## LCAT4 Lecithin-cholesterol acyltransferase-like 4 in Arabidopsis thaliana

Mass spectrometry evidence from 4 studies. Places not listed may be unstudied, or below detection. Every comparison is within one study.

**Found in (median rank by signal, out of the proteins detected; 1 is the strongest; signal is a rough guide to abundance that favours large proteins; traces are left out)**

- seed  #2200 of 7800 (1 study)
- whole plant  #5100 of 8400 (2 studies, 4400 to 5800)

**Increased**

- Arabidopsis thaliana plants; carbon starvation vs control with carbon, in atg7 knockout: quantified only in atg7 carbon starvation (n=4)
- Arabidopsis thaliana plants; carbon starvation vs control with carbon, in atg8 nine-gene mutant: quantified only in atg8 carbon starvation (n=4)

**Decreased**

- seeds of Arabidopsis thaliana accession Cvi-0; imbibed (48 h) vs after-ripened seeds, monosomal fraction: 3.9x (n=3)
- Arabidopsis thaliana Col-0 plants; nitrogen starvation vs control with nitrogen: 5.6x (n=4)